# Rattus norvegicus Ssh1 – protein-serine/threonine phosphatase [F1LWM1]

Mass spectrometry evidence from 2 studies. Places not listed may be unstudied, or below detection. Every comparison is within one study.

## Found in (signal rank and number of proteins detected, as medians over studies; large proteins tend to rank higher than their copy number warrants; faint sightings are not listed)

primitive heart tube	rank 4400 of 7100 (1 study)

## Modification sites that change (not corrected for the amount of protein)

S576 phosphorylation (F1LWM1): DNP vs untreated — differentiated rat L6 myotubes — 2.1× higher (n=4)
S576 phosphorylation (F1LWM1): hyperosmotic stress vs untreated — differentiated rat L6 myotubes — 4.1× higher (n=3)
S923 phosphorylation (F1LWM1): hyperosmotic stress vs untreated — differentiated rat L6 myotubes — 2.3× higher (n=3)
S967 phosphorylation (F1LWM1): thapsigargin vs untreated — differentiated rat L6 myotubes — 2.4× higher (n=4)